## Oryctolagus cuniculus YWHAE Tyrosine 3-monooxygenase/tryptophan 5-monooxygenase activation protein epsilon

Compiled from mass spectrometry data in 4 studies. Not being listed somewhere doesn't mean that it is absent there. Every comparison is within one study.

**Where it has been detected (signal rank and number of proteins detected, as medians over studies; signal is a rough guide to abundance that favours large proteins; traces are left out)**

seminal plasma; #65 of 460 (1 study)
heart left ventricle; #210 of 4300 (1 study)
liver; #570 of 1100 (1 study)
liver (Oryctolagus cuniculus with Rabbit haemorrhagic disease virus); #640 of 1200 (1 study)

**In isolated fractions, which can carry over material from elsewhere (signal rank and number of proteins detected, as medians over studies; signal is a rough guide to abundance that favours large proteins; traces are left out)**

brain, extracellular vesicles; #17 of 1600 (1 study)